Title: Dgkh (Diacylglycerol kinase eta), Mus musculus [D3YXJ0]

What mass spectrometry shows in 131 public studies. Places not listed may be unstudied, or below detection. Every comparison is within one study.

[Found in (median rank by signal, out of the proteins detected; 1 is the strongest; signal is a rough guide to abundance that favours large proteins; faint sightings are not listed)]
kidney glomerulus  #140 of 8800 (1 study)
cortex  #1300 of 5400 (2 studies, 720 to 1900)
prefrontal cortex  #1500 of 5600 (4 studies, 1100 to 2300)
dentate gyrus  #1300 of 3800 (2 studies, 890 to 1700)
striatum  #1700 of 5800 (6 studies, 840 to 3100)
MIN6 cells  #2000 of 8300 (1 study)
glomeruli  #2200 of 9700 (1 study)
dorsal root ganglion  #2100 of 7900 (3 studies, 1600 to 2700)
glomerular endothelial cells  #1500 of 4000 (1 study)
Purkinje cells  #1300 of 2600 (1 study)
cerebral cortex  #2100 of 6300 (9 studies, middle half 1400 to 2400)
hippocampus  #1900 of 5000 (25 studies, middle half 1700 to 2400)
thalamus  #2600 of 8800 (1 study)
brain  #2200 of 5800 (30 studies, middle half 1600 to 2800)
nucleus accumbens  #2300 of 5400 (1 study)
primary neurons  #3200 of 9200 (1 study)
dentate gyrus granule cell layer  #2100 of 3700 (1 study)
bone marrow neutrophils  #2300 of 4200 (1 study)
cortical neurons  #2700 of 6000 (3 studies, 2400 to 3500)
corpus callosum  #2500 of 5100 (2 studies, 2100 to 3000)
mini-oocytes  #2800 of 6000 (1 study)
frontal cortex  #2700 of 5400 (2 studies, 2600 to 2700)
podocytes  #2400 of 3500 (1 study)
lung neutrophils  #2700 of 4200 (1 study)
liver endothelial cells  #2700 of 4100 (1 study)
liver  #4400 of 11000 (1 study)
midbrain  #3100 of 5100 (1 study)
cerebellum  #3500 of 6600 (5 studies, 3400 to 4200)
cultured hippocampal neurons  #2900 of 4400 (1 study)
lung  #3800 of 7400 (8 studies, middle half 3200 to 4200)
immortalized bone marrow-derived macrophages  #3000 of 4400 (1 study)
retina  #3900 of 7500 (2 studies, 3000 to 4800)
sciatic nerve  #3800 of 7000 (3 studies, 3700 to 4900)
kidney  #4700 of 11000 (1 study)
large intestine  #4100 of 7300 (1 study)
embryonic fibroblasts  #4100 of 6800 (5 studies, 2300 to 4600)
hippocampal neurons  #4200 of 7300 (2 studies, 4000 to 4500)
B cells  #4600 of 7500 (1 study)
stomach  #4600 of 7100 (1 study)
BV-2 cells  #5000 of 8100 (1 study)
T cells  #5000 of 7400 (1 study)
bone marrow-derived macrophages  #5300 of 8000 (2 studies, 5200 to 5500)
IMG microglial cells  #5600 of 8300 (1 study)
CD8+ T cells  #5500 of 7900 (1 study)

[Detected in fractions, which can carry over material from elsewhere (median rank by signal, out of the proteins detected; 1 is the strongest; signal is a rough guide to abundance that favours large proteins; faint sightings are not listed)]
brain endothelial cells, extracellular vesicles  #870 of 4900 (1 study)
cerebral cortex, synaptoneurosomes  #1300 of 8600 (1 study)
cerebral cortex, synaptosomes  #1300 of 4800 (1 study)
hippocampus, synaptosomes  #1300 of 4800 (1 study)
hippocampus, cytosol  #2000 of 7800 (1 study)
cerebral cortex, cytosol  #2300 of 8200 (1 study)

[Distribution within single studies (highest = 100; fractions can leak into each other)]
glomerular endothelial cells 100, podocytes 28, mesangial cells 15
brain 100, liver 32, kidney 28
brain 100, lung 59, large intestine 36, subcutaneous white adipose tissue 32, down to bone marrow 22
dorsal root ganglion 100, sciatic nerve 40, dorsal spinal cord 26
frontal cortex 100, septum 93, hippocampus 87, olfactory bulb 65, down to tectum 40

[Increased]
B cells purified from lymph nodes of adult C57BL/6 mice | anti-IgM (40 h) vs naive | quantified only in IgM (n=3)
B cells purified from lymph nodes of adult C57BL/6 mice | anti-IgM + anti-CD40 (40 h) vs naive | quantified only in IgM + CD40 (n=3)
B cells purified from lymph nodes of adult C57BL/6 mice | anti-IgM + anti-CD40 + IL-4 (40 h) vs naive | quantified only in IgM + CD40 + IL-4 (n=3)
B cells purified from lymph nodes of adult C57BL/6 mice | anti-IgM + IL-4 (40 h) vs naive | quantified only in IgM + IL-4 (n=3)
bone marrow-derived macrophages differentiated in vitro with M-CSF from C57BL/6J mice | LPS (10 ng/ml, 24 h) vs untreated | 1.9-fold (n=4)
brain of C57BL/6J mice | 4 weeks vs 1 week of age | 1.7-fold (n=9)
immortalized adult-derived mouse microglial (IMG) cells | LPS (24 h) vs untreated, in wild type cells | 2.4-fold (n=3)
immortalized adult-derived mouse microglial (IMG) cells | LPS (24 h) vs untreated, in Kdm5b knockout cells | 2.3-fold (n=3)
immortalized bone-marrow-derived macrophages from mice | Pam3CSK4 (100 ng/mL, 6 h) vs untreated | 2.4-fold (n=3)
immortalized bone-marrow-derived macrophages from mice | Pam3CSK4 priming then transfected Kdo2-lipid A vs untreated | 1.8-fold (n=3)
oocyte-like cells (mini-oocytes) induced in culture from mouse embryonic stem cells vs fully grown oocytes collected from ovaries of mice | 4F mini-oocytes (day 21) vs in vivo fully grown oocytes | 6-fold (n=3)
oocyte-like cells (mini-oocytes) induced in culture from mouse embryonic stem cells vs fully grown oocytes collected from ovaries of mice | 8F mini-oocytes (day 21) vs in vivo fully grown oocytes | 6.9-fold (n=3)
pancreas of mice | cerulein-induced acute pancreatitis vs sham | quantified only in AP (n=6)

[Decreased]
splenic CD23+ B cells from mice, purified and stimulated in vitro | TLR9 ligand added vs none, in wild-type B cells stimulated with anti-IgM and anti-CD40 | 1.9-fold (n=4)
splenic CD23+ B cells from mice, purified and stimulated in vitro | TLR9 ligand added vs none, in Rock1 knockout B cells stimulated with anti-IgM and anti-CD40 | 2.1-fold (n=4)
bone marrow-derived macrophages differentiated in vitro with M-CSF from C57BL/6J mice | LPS plus dexamethasone vs LPS alone (24 h) | 1.9-fold (n=4)
EpCAM+ colonic epithelial cells sorted from distal colon of C57BL/6 mice | wild-type C. rodentium-attached cells (6 dpi) vs uninfected | 2.9-fold (n=3)
EpCAM+ colonic epithelial cells sorted from distal colon of C57BL/6 mice | CRM12 C. rodentium-attached cells (6 dpi) vs uninfected | 2.2-fold (n=3)
intestinal epithelial cells isolated from the colon of mice | wild-type Citrobacter rodentium infection vs uninfected | 1.5-fold (n=2)
kidney of C57BL/6J mice | 4 weeks vs 1 week of age | 2.2-fold (n=10)
sciatic nerve of 4-week-old female mice | spared nerve injury vs sham surgery, 14 days after | 1.7-fold (n=5)
sciatic nerve of 4-week-old male mice | spared nerve injury vs sham surgery, 14 days after | 1.6-fold (n=6)

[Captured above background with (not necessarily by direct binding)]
streptavidin pull-downs from plantar paw skin of adult mice fed biotin water | Advillin-Cre TurboID vs Cre-negative control, both given biotin water | quantified only in TurboID peripheral terminals (n=9)
streptavidin pull-downs of APEX2-biotinylated proteins from the substantia nigra pars compacta of adult mice with Anxa1-Cre-targeted dopamine neurons | Anxa1-Cre APEX2 pull-down vs Cre-negative control, Lrrk2 G2019S vehicle | quantified only in G2019S vehicle (n=3)

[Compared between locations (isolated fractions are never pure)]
Mus musculus | isolated brain endothelial cells vs full brain tissue | 5.6-fold lower (n=4)
Mus musculus | cerebellum vs frontal cortex | 1.8-fold lower (n=8)
Mus musculus | dorsal spinal cord vs dorsal root ganglia | 3.8-fold lower (n=6)
Mus musculus | kidney vs brain | 3.4-fold lower (n=2)
Mus musculus | kidney vs brain | 3.6-fold lower (n=2)
Mus musculus | liver vs brain | 3.5-fold lower (n=2)
Mus musculus | liver vs brain | 3.1-fold lower (n=2)
Mus musculus nuclear extract | lung vs liver, ZT7 | quantified only in Lung ZT7 (n=3)
Mus musculus nuclear extract | lung vs liver, ZT10 | quantified only in Lung ZT10 (n=3)
Mus musculus | mesangial cells vs endothelial cells | 6.5-fold lower (n=5)
Mus musculus | podocytes vs endothelial cells | 3.6-fold lower (n=5)

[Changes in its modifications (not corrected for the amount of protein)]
S648 phosphorylation (D3YXJ0): hippocampus of adult male C57BL/6N mice | pilocarpine-induced status epilepticus vs mock treatment, both 4 h after, diazepam given to both | 1.4-fold higher (n=4)